# VNN1 – Pantetheinase in Canis lupus

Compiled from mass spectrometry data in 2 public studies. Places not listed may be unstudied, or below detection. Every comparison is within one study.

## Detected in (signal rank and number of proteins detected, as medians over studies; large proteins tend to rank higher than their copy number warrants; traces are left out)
- cerebrospinal fluid; rank 210 of 1000 (1 study)
- mammary tumor; rank 650 of 2000 (1 study)

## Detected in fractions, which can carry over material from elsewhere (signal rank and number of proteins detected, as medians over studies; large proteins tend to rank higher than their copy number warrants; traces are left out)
- cerebrospinal fluid, extracellular vesicles; rank 97 of 1300 (1 study)
- cerebrospinal fluid, SEC fraction 5; rank 220 of 1200 (1 study)
- cerebrospinal fluid, SEC fraction 4; rank 230 of 1100 (1 study)

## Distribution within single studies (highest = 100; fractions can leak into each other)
- fractions of cerebrospinal fluid: extracellular vesicles 100, SEC fraction 4 23, SEC fraction 5 17, whole 12, down to depleted of abundant proteins 5

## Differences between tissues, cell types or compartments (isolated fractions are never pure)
- pooled cerebrospinal fluid from dogs | SEC fraction 3 (EV-enriched) vs intact CSF | 5.7x higher (n=3)
- pooled cerebrospinal fluid from dogs | SEC fraction 3 vs SEC fraction 4 | 3.7x higher (n=3)
- pooled cerebrospinal fluid from dogs | SEC fraction 3 vs SEC fraction 5 | 4.9x higher (n=3)